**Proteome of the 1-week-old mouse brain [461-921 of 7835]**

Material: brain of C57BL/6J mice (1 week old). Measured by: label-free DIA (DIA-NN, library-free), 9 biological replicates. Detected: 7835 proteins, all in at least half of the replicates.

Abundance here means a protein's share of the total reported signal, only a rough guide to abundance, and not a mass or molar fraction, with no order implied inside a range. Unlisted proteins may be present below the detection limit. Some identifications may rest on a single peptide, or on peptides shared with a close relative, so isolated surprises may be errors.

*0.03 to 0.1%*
symbol	protein name
Ank2	Ankyrin-2
Ap2a1	AP-2 complex subunit alpha-1
Ap2a2	AP-2 complex subunit alpha-2
Arl8a	ADP-ribosylation factor-like protein 8A
Calb2	Calretinin
Cand1	Cullin-associated NEDD8-dissociated protein 1
Cbr1	Carbonyl reductase [NADPH] 1
Cd200	OX-2 membrane glycoprotein
Cttn	Src substrate cortactin
Dcx	Neuronal migration protein doublecortin
Dnhd1	Dynein heavy chain domain-containing protein 1
Dynlrb1	Dynein light chain roadblock-type 1
Eef1d	Elongation factor 1-delta
Eif4h	Eukaryotic translation initiation factor 4H
Fh	Fumarate hydratase, mitochondrial
Fth1	Ferritin heavy chain
Gfap	Glial fibrillary acidic protein
Gnaq	Guanine nucleotide-binding protein G(q) subunit alpha
Hmgb3	High mobility group protein B3
Hnrnpul2	Heterogeneous nuclear ribonucleoprotein U-like protein 2
Hpcal1	Hippocalcin-like protein 1
Hras	GTPase HRas
Hsbp1	Heat shock factor-binding protein 1
Msn	Moesin
Ncdn	Neurochondrin
Ndrg2	Protein NDRG2
Nedd8	Ubiquitin-like protein NEDD8
Nefm	Neurofilament medium polypeptide
P4hb	Protein disulfide-isomerase
Palm	Paralemmin-1
Pgls	6-phosphogluconolactonase
Phb2	Prohibitin-2
Prmt1	Protein arginine N-methyltransferase 1
Psma3	Proteasome subunit alpha type-3
Psmb5	Proteasome subunit beta type-5
Psmc1	26S proteasome regulatory subunit 4
Psmd2	26S proteasome non-ATPase regulatory subunit 2
Pygb	Glycogen phosphorylase, brain form
Rab3b	Ras-related protein Rab-3B
Ranbp1	Ran-specific GTPase-activating protein
Rbm3	RNA-binding protein 3
Rpl29	Large ribosomal subunit protein eL29
Sar1b	Small COPII coat GTPase SAR1B
Sdhb	Succinate dehydrogenase [ubiquinone] iron-sulfur subunit, mitochondrial
Septin5	Septin-5
Sfxn3	Sideroflexin-3
Sgta	Small glutamine-rich tetratricopeptide repeat-containing protein alpha
Slc1a3	Excitatory amino acid transporter 1
Slc25a12	Electrogenic aspartate/glutamate antiporter SLC25A12, mitochondrial
Srm	Spermidine synthase
Srsf7	Serine/arginine-rich splicing factor 7
Syn1	Synapsin-1
Syn2	Synapsin-2
Tardbp	TAR DNA-binding protein 43
Tbca	Tubulin-specific chaperone A
Tf	Serotransferrin
Ttr	Transthyretin
Ube2d2	Ubiquitin-conjugating enzyme E2 D2
Uqcr10	Cytochrome b-c1 complex subunit 9
Uqcrb	Cytochrome b-c1 complex subunit 7
Vapa	Vesicle-associated membrane protein-associated protein A
Vps35	Vacuolar protein sorting-associated protein 35

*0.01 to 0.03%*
gene	protein name
1810009J06Rik	Predicted gene 2663
Aadat	Kynurenine/alpha-aminoadipate aminotransferase, mitochondrial
Aak1	AP2-associated protein kinase 1
Aars1	Alanine--tRNA ligase, cytoplasmic
Abat	4-aminobutyrate aminotransferase, mitochondrial
Acadl	Long-chain specific acyl-CoA dehydrogenase, mitochondrial
Acin1	Apoptotic chromatin condensation inducer in the nucleus
Acly	ATP-citrate synthase
Acot2	Acyl-coenzyme A thioesterase 2, mitochondrial
Actbl2	Beta-actin-like protein 2
Add1	Alpha-adducin
Add2	Beta-adducin
Adh5	Alcohol dehydrogenase class-3
Adprh	ADP-ribosylhydrolase ARH1
Ahcy	Adenosylhomocysteinase
Ahcyl1	S-adenosylhomocysteine hydrolase-like protein 1
Ahsa1	Activator of 90 kDa heat shock protein ATPase homolog 1
Akr1a1	Aldo-keto reductase family 1 member A1
Akr1b1	Aldo-keto reductase family 1 member B1
Alcam	CD166 antigen
Aldh2	Aldehyde dehydrogenase, mitochondrial
Aldh5a1	Succinate-semialdehyde dehydrogenase, mitochondrial
Alyref	THO complex subunit 4
Anp32b	Acidic leucine-rich nuclear phosphoprotein 32 family member B
Anxa5	Annexin A5
Ap1m1	AP-1 complex subunit mu-1
Apoe	Apolipoprotein E
Arl3	ADP-ribosylation factor-like protein 3
Arl6ip5	PRA1 family protein 3
Arl8b	ADP-ribosylation factor-like protein 8B
Asrgl1	Isoaspartyl peptidase/L-asparaginase
Atat1	Alpha-tubulin N-acetyltransferase 1
Atp1b3	Sodium/potassium-transporting ATPase subunit beta-3
Atp5mg	ATP synthase F(0) complex subunit g, mitochondrial
Atp5mj	ATP synthase F(0) complex subunit j, mitochondrial
Atp5mk	ATP synthase F(0) complex subunit k, mitochondrial
Atp6ap1	V-type proton ATPase subunit S1
Atp6v1c1	V-type proton ATPase subunit C 1
Atp6v1d	V-type proton ATPase subunit D
Atp6v1h	V-type proton ATPase subunit H
Atxn10	Ataxin-10
Bin1	Myc box-dependent-interacting protein 1
Blmh	Bleomycin hydrolase
Bsg	Basigin
Btf3l4	Transcription factor BTF3 homolog 4
Bzw1	eIF5-mimic protein 2
Cacybp	Calcyclin-binding protein
Cadm3	Cell adhesion molecule 3
Calu	Calumenin
Camk2g	Calcium/calmodulin-dependent protein kinase type II subunit gamma
Camkv	CaM kinase-like vesicle-associated protein
Caprin1	Caprin-1
Cask	Peripheral plasma membrane protein CASK
Cbln4	Cerebellin-4
Cbx5	Chromobox protein homolog 5
Cdk5	Cyclin-dependent kinase 5
Cend1	Cell cycle exit and neuronal differentiation protein 1
Cep170	Centrosomal protein of 170 kDa
Cfap65	Cilia- and flagella-associated protein 65
Chl1	Neural cell adhesion molecule L1-like protein
Chmp4b	Charged multivesicular body protein 4b
Cirbp	Cold-inducible RNA-binding protein
Cisd1	CDGSH iron-sulfur domain-containing protein 1
Clip2	CAP-Gly domain-containing linker protein 2
Cltb	Clathrin light chain B
Cmas	N-acylneuraminate cytidylyltransferase
Cnbp	CCHC-type zinc finger nucleic acid binding protein
Cndp2	Cytosolic non-specific dipeptidase
Cnn3	Calponin-3
Cnrip1	CB1 cannabinoid receptor-interacting protein 1
Copa	Coatomer subunit alpha
Coro1a	Coronin-1A
Coro1c	Coronin-1C
Cox7c	Cytochrome c oxidase subunit 7C, mitochondrial
Cpe	Carboxypeptidase E
Crym	Ketimine reductase mu-crystallin
Cse1l	Exportin-2
Csnk2b	Casein kinase II subunit beta
Cst3	Cystatin-C
Ctnnb1	Catenin beta-1
Ctsb	Cathepsin B
Ctsd	Cathepsin D
Cyb5b	Cytochrome b5 type B
Cyb5r3	NADH-cytochrome b5 reductase 3
Cyfip1	Cytoplasmic FMR1-interacting protein 1
Cyfip2	Cytoplasmic FMR1-interacting protein 2
Dars1	Aspartate--tRNA ligase, cytoplasmic
Dctn3	Dynactin subunit 3
Ddah2	Putative hydrolase DDAH2
Ddost	Dolichyl-diphosphooligosaccharide--protein glycosyltransferase 48 kDa subunit
Ddt	D-dopachrome decarboxylase
Ddx1	ATP-dependent RNA helicase DDX1
Ddx17	Probable ATP-dependent RNA helicase DDX17
Ddx6	Probable ATP-dependent RNA helicase DDX6
Dhx9	ATP-dependent RNA helicase A
Dld	Dihydrolipoyl dehydrogenase, mitochondrial
Dnaja2	DnaJ homolog subfamily A member 2
Dnm2	Dynamin-2
Dync1i2	Cytoplasmic dynein 1 intermediate chain 2
Dync1li1	Cytoplasmic dynein 1 light intermediate chain 1
Dynll1	Dynein light chain 1, cytoplasmic
Ehd1	EH domain-containing protein 1
Eif2s1	Eukaryotic translation initiation factor 2 subunit 1
Eif2s3x	Eukaryotic translation initiation factor 2 subunit 3, X-linked
Eif3a	Eukaryotic translation initiation factor 3 subunit A
Eif3k	Eukaryotic translation initiation factor 3 subunit K
Eif4a2	Eukaryotic initiation factor 4A-II
Eif4a3	Eukaryotic initiation factor 4A-III
Eif4b	Eukaryotic translation initiation factor 4B
Eif4g1	Eukaryotic translation initiation factor 4 gamma 1
Elavl1	ELAV-like protein 1
Elob	Elongin-B
Eloc	Elongin-C
Eml6	Echinoderm microtubule-associated protein-like 6
Epb41l3	Band 4.1-like protein 3
Ephb6	Ephrin type-B receptor 6
Ergic3	Endoplasmic reticulum-Golgi intermediate compartment protein 3
Erh	Enhancer of rudimentary homolog
Erlin2	Erlin-2
Erp29	Endoplasmic reticulum resident protein 29
Esd	S-formylglutathione hydrolase
Ewsr1	RNA-binding protein EWS
Farp1	FERM, ARHGEF and pleckstrin domain-containing protein 1
Fdps	Farnesyl pyrophosphate synthase
Fer1l6	Fer-1-like 6 (C. elegans)
Fkbp2	Peptidyl-prolyl cis-trans isomerase FKBP2
Ftl1	Ferritin light chain 1
Fubp1	Far upstream element-binding protein 1
G3bp2	Ras GTPase-activating protein-binding protein 2
Ganab	Neutral alpha-glucosidase AB
Gars1	Glycine--tRNA ligase
Gda	Guanine deaminase
Get3	ATPase GET3
Glo1	Lactoylglutathione lyase
Glrx3	Glutaredoxin-3
Gmfb	Glia maturation factor beta
Gnai1	Guanine nucleotide-binding protein G(i) subunit alpha-1
Gng12	Guanine nucleotide-binding protein G(I)/G(S)/G(O) subunit gamma-12
Gng3	Guanine nucleotide-binding protein G(I)/G(S)/G(O) subunit gamma-3
Gng4	Guanine nucleotide-binding protein G(I)/G(S)/G(O) subunit gamma-4
Gpd1l	Glycerol-3-phosphate dehydrogenase 1-like protein
Gphn	Gephyrin
Gprin1	G protein-regulated inducer of neurite outgrowth 1
Grb2	Growth factor receptor-bound protein 2
Gsk3b	Glycogen synthase kinase-3 beta
Gsta4	Glutathione S-transferase A4
Gstm5	Glutathione S-transferase Mu 5
Gsto1	Glutathione S-transferase omega-1
H1-1	Histone H1.1
H2ac21	Histone H2A type 2-B
Hars1	Histidine--tRNA ligase, cytoplasmic
Haus4	HAUS augmin-like complex subunit 4
Hdac2	Histone deacetylase 2
Hdgfl3	Hepatoma-derived growth factor-related protein 3
Hmgb2	High mobility group protein B2
Hnrnpdl	Heterogeneous nuclear ribonucleoprotein D-like
Hnrnpr	Heterogeneous nuclear ribonucleoprotein R
Hp1bp3	Heterochromatin protein 1-binding protein 3
Hsd17b12	Very-long-chain 3-oxoacyl-CoA reductase
Hsph1	Heat shock protein 105 kDa
Idh3b	Isocitrate dehydrogenase
Idh3g	Isocitrate dehydrogenase [NAD] subunit gamma 1, mitochondrial
Ilf2	Interleukin enhancer-binding factor 2
Ilf3	Interleukin enhancer-binding factor 3
Immt	MICOS complex subunit Mic60
Impa1	Inositol monophosphatase 1
Jpt1	Jupiter microtubule associated homolog 1
Kars1	Lysine--tRNA ligase
Kctd12	BTB/POZ domain-containing protein KCTD12
Khsrp	Far upstream element-binding protein 2
Kif13a	Kinesin-like protein KIF13A
Kif21b	Kinesin-like protein KIF21B
Kif2a	Kinesin-like protein KIF2A
Klc1	Kinesin light chain 1
Klhl26	Kelch-like protein 26
Kpnb1	Importin subunit beta-1
Kras	GTPase KRas
Lin7c	Protein lin-7 homolog C
Llgl1	Lethal(2) giant larvae protein homolog 1
Lrpprc	Leucine-rich PPR motif-containing protein, mitochondrial
Lrrc59	Leucine-rich repeat-containing protein 59
Lsamp	Limbic system-associated membrane protein
Lypla2	Acyl-protein thioesterase 2
Macf1	Microtubule-actin cross-linking factor 1, isoforms 1/2/3/4
Macroh2a2	Core histone macro-H2A.2
Maoa	Amine oxidase [flavin-containing] A
Map1a	Microtubule-associated protein 1A
Map1lc3a	Microtubule-associated protein 1 light chain 3 alpha
Map2k1	Dual specificity mitogen-activated protein kinase kinase 1
Map4	Microtubule-associated protein 4
Mapre2	Microtubule-associated protein RP/EB family member 2
Mapre3	Microtubule-associated protein RP/EB family member 3
Mbd1	Methyl-CpG-binding domain protein 1
Mpc1	Mitochondrial pyruvate carrier 1
Mpc2	Mitochondrial pyruvate carrier 2
Mtch1	Mitochondrial carrier homolog 1
Mtch2	Mitochondrial carrier homolog 2
Mtpn	Myotrophin
Myef2	Myelin expression factor 2
Myh11	Myosin-11
Myl12b	Myosin regulatory light chain 12B
Myl9	Myosin regulatory light polypeptide 9
Myo1d	Unconventional myosin-Id
Myo5a	Unconventional myosin-Va
Naca	Nascent polypeptide-associated complex subunit alpha, muscle-specific form
Nacc2	Nucleus accumbens-associated protein 2
Nap1l1	Nucleosome assembly protein 1-like 1
Nap1l4	Nucleosome assembly protein 1-like 4
Napa	Alpha-soluble NSF attachment protein
Napb	Beta-soluble NSF attachment protein
Napg	Gamma-soluble NSF attachment protein
Nars1	Asparagine--tRNA ligase, cytoplasmic
Naxe	NAD(P)H-hydrate epimerase
Ncan	Neurocan core protein
Nckap1	Nck-associated protein 1
Ndrg3	Protein NDRG3
Ndrg4	Protein NDRG4
Ndufa10	NADH dehydrogenase [ubiquinone] 1 alpha subcomplex subunit 10, mitochondrial
Ndufa13	NADH dehydrogenase [ubiquinone] 1 alpha subcomplex subunit 13
Ndufa2	NADH dehydrogenase [ubiquinone] 1 alpha subcomplex subunit 2
Ndufa9	NADH dehydrogenase [ubiquinone] 1 alpha subcomplex subunit 9, mitochondrial
Ndufb1	NADH dehydrogenase [ubiquinone] 1 beta subcomplex subunit 1
Ndufb10	NADH dehydrogenase [ubiquinone] 1 beta subcomplex subunit 10
Ndufb11	NADH dehydrogenase [ubiquinone] 1 beta subcomplex subunit 11, mitochondrial
Ndufb3	NADH dehydrogenase [ubiquinone] 1 beta subcomplex subunit 3
Ndufb5	NADH dehydrogenase [ubiquinone] 1 beta subcomplex subunit 5, mitochondrial
Ndufb6	NADH dehydrogenase [ubiquinone] 1 beta subcomplex subunit 6
Ndufb8	NADH dehydrogenase [ubiquinone] 1 beta subcomplex subunit 8, mitochondrial
Ndufc2	NADH dehydrogenase [ubiquinone] 1 subunit C2
Ndufs1	NADH-ubiquinone oxidoreductase 75 kDa subunit, mitochondrial
Ndufs2	NADH dehydrogenase [ubiquinone] iron-sulfur protein 2, mitochondrial
Ndufs3	NADH dehydrogenase [ubiquinone] iron-sulfur protein 3, mitochondrial
Ndufs5	NADH dehydrogenase [ubiquinone] iron-sulfur protein 5
Ndufs7	NADH dehydrogenase [ubiquinone] iron-sulfur protein 7, mitochondrial
Ndufs8	NADH dehydrogenase [ubiquinone] iron-sulfur protein 8, mitochondrial
Ndufv1	NADH dehydrogenase [ubiquinone] flavoprotein 1, mitochondrial
Ndufv2	NADH dehydrogenase [ubiquinone] flavoprotein 2, mitochondrial
Nefl	Neurofilament light polypeptide
Negr1	Neuronal growth regulator 1
Nipsnap1	Protein NipSnap homolog 1
Npepps	Puromycin-sensitive aminopeptidase
Nsfl1c	NSFL1 cofactor p47
Ntm	Neurotrimin
Nucks1	Nuclear ubiquitous casein and cyclin-dependent kinase substrate 1
Nudc	Nuclear migration protein nudC
Nutf2	Nuclear transport factor 2
Oat	Ornithine aminotransferase, mitochondrial
Ogdh	2-oxoglutarate dehydrogenase complex component E1
Ola1	Obg-like ATPase 1
Opcml	Opioid-binding protein/cell adhesion molecule-like
Pacsin1	Protein kinase C and casein kinase substrate in neurons protein 1
Pals2	Protein PALS2
Pcsk1n	ProSAAS
Pea15	Astrocytic phosphoprotein PEA-15
Pfdn2	Prefoldin subunit 2
Pfdn5	Prefoldin subunit 5
Pfkp	ATP-dependent 6-phosphofructokinase, platelet type
Pgd	6-phosphogluconate dehydrogenase, decarboxylating
Pgm1	Phosphoglucomutase-1
Pgm2l1	Glucose 1,6-bisphosphate synthase
Pgrmc2	Membrane-associated progesterone receptor component 2
Phb1	Prohibitin 1
Pitpna	Phosphatidylinositol transfer protein alpha isoform
Pld3	5'-3' exonuclease PLD3
Polrmt	DNA-directed RNA polymerase, mitochondrial
Ppid	Peptidyl-prolyl cis-trans isomerase D
Ppme1	Protein phosphatase methylesterase 1
Ppp1cb	Serine/threonine-protein phosphatase PP1-beta catalytic subunit
Ppp3cb	Serine/threonine-protein phosphatase 2B catalytic subunit beta isoform
Ppp3r1	Calcineurin subunit B type 1
Prdx3	Thioredoxin-dependent peroxide reductase, mitochondrial
Prep	Prolyl endopeptidase
Prkar2a	cAMP-dependent protein kinase type II-alpha regulatory subunit
Prmt5	Protein arginine N-methyltransferase 5
Prpf19	Pre-mRNA-processing factor 19
Prps2	Ribose-phosphate pyrophosphokinase 2
Psat1	Phosphoserine aminotransferase
Psma2	Proteasome subunit alpha type-2
Psma5	Proteasome subunit alpha type-5
Psmb3	Proteasome subunit beta type-3
Psmb4	Proteasome subunit beta type-4
Psmb6	Proteasome subunit beta type-6
Psmb7	Proteasome subunit beta type-7
Psmc2	26S proteasome regulatory subunit 7
Psmc3	26S proteasome regulatory subunit 6A
Psmc4	26S proteasome regulatory subunit 6B
Psmc5	26S proteasome regulatory subunit 8
Psmd1	26S proteasome non-ATPase regulatory subunit 1
Psmd12	26S proteasome non-ATPase regulatory subunit 12
Psmd13	26S proteasome non-ATPase regulatory subunit 13
Psmd14	26S proteasome non-ATPase regulatory subunit 14
Psmd6	26S proteasome non-ATPase regulatory subunit 6
Psmd8	26S proteasome non-ATPase regulatory subunit 8
Psme1	Proteasome activator complex subunit 1
Pspc1	Paraspeckle component 1
Ptn	Pleiotrophin
Ptpa	Serine/threonine-protein phosphatase 2A activator
Purb	Transcriptional regulator protein Pur-beta
Pycr3	Pyrroline-5-carboxylate reductase 3
Qdpr	Dihydropteridine reductase
Rab18	Ras-related protein Rab-18
Rab5a	Ras-related protein Rab-5A
Rab6b	Ras-related protein Rab-6B
Rab8a	Ras-related protein Rab-8A
Rac3	Ras-related C3 botulinum toxin substrate 3
Rad23b	UV excision repair protein RAD23 homolog B
Rap1gds1	Rap1 GTPase-GDP dissociation stimulator 1
Rbbp7	Histone-binding protein RBBP7
Reep5	Receptor expression-enhancing protein 5
Rheb	GTP-binding protein Rheb
Rpl37a	Large ribosomal subunit protein eL43
Rpl38	Large ribosomal subunit protein eL38
Rpl5	Large ribosomal subunit protein uL18
Rpn1	Dolichyl-diphosphooligosaccharide--protein glycosyltransferase subunit 1
Rpn2	Dolichyl-diphosphooligosaccharide--protein glycosyltransferase subunit 2
Rps15	Small ribosomal subunit protein uS19
Rps24	Small ribosomal subunit protein eS24
Rps29	Small ribosomal subunit protein uS14
Rras2	Ras-related protein R-Ras2
Rtcb	RNA-splicing ligase RtcB homolog
Rufy3	Protein RUFY3
Safb	Scaffold attachment factor B1
Sarm1	NAD(+) hydrolase SARM1
Sars1	Serine--tRNA ligase, cytoplasmic
Scamp5	Secretory carrier-associated membrane protein 5
Scg2	Secretogranin-2
Scp2	Sterol carrier protein 2
Sdha	Succinate dehydrogenase [ubiquinone] flavoprotein subunit, mitochondrial
Sdhc	Succinate dehydrogenase cytochrome b560 subunit, mitochondrial
Serbp1	SERPINE1 mRNA-binding protein 1
Serpinb5	Serpin B5
Set	Protein SET
Sfn	14-3-3 protein sigma
Sfxn1	Sideroflexin-1
Sh3bgrl	Adapter Sh3bgrl
Sh3gl1	Endophilin-A2
Sh3gl2	Endophilin-A1
Slc12a5	Solute carrier family 12 member 5
Slc25a11	Mitochondrial 2-oxoglutarate/malate carrier protein
Slc25a28	Mitoferrin-2
Slc6a11	Sodium- and chloride-dependent GABA transporter 3
Slc7a5	Large neutral amino acids transporter small subunit 1
Snap91	Clathrin coat assembly protein AP180
Snd1	Staphylococcal nuclease domain-containing protein 1
Snrnp70	U1 small nuclear ribonucleoprotein 70 kDa
Snrpd2	Small nuclear ribonucleoprotein Sm D2
Snrpd3	Small nuclear ribonucleoprotein Sm D3
Snrpf	Small nuclear ribonucleoprotein F
Snrpg	Small nuclear ribonucleoprotein G
Snx12	Sorting nexin-12
Snx3	Sorting nexin-3
Sod2	Superoxide dismutase [Mn], mitochondrial
Src	Proto-oncogene tyrosine-protein kinase Src
Ssb	Lupus La protein homolog
Stx12	Syntaxin-12
Sub1	Activated RNA polymerase II transcriptional coactivator p15
Sucla2	Succinate--CoA ligase [ADP-forming] subunit beta, mitochondrial
Sv2a	Synaptic vesicle glycoprotein 2A
Syngr1	Synaptogyrin-1
Tacc1	Transforming acidic coiled-coil-containing protein 1
Tagln3	Transgelin-3
Tapbp	Tapasin
Tbc1d8b	TBC1 domain family member 8B
Tbcb	Tubulin-folding cofactor B
Tceal5	Transcription elongation factor A protein-like 5
Tecr	Very-long-chain enoyl-CoA reductase
Tma7	Translation machinery-associated protein 7
Tmem35a	Novel acetylcholine receptor chaperone
Tmod2	Tropomodulin-2
Tmpo	Lamina-associated polypeptide 2, isoforms alpha/zeta
Tnc	Tenascin
Tomm20	Mitochondrial import receptor subunit TOM20 homolog
Tomm22	Mitochondrial import receptor subunit TOM22 homolog
Tomm70	Mitochondrial import receptor subunit TOM70
Tpm4	Tropomyosin alpha-4 chain
Trappc3	Trafficking protein particle complex subunit 3
Trim28	Transcription intermediary factor 1-beta
Tsc22d1	TSC22 domain family protein 1
Tsn	Translin
Ttn	Titin
Tufm	Elongation factor Tu, mitochondrial
Txnl1	Thioredoxin-like protein 1
Ube2i	SUMO-conjugating enzyme UBC9
Ube2k	Ubiquitin-conjugating enzyme E2 K
Ube2l3	Ubiquitin-conjugating enzyme E2 L3
Ube2m	NEDD8-conjugating enzyme Ubc12
Ubqln1	Ubiquilin-1
Ubqln2	Ubiquilin-2
Ubr5	E3 ubiquitin-protein ligase UBR5
Ubxn1	UBX domain-containing protein 1
Uchl3	Ubiquitin carboxyl-terminal hydrolase isozyme L3
Uqcrh	Cytochrome b-c1 complex subunit 6, mitochondrial
Vamp2	Vesicle-associated membrane protein 2
Vps26b	Vacuolar protein sorting-associated protein 26B
Vps29	Vacuolar protein sorting-associated protein 29
Yars1	Tyrosine--tRNA ligase, cytoplasmic
Ybx3	Y-box-binding protein 3
Ykt6	Synaptobrevin homolog YKT6
Zfp334	Zinc finger protein 334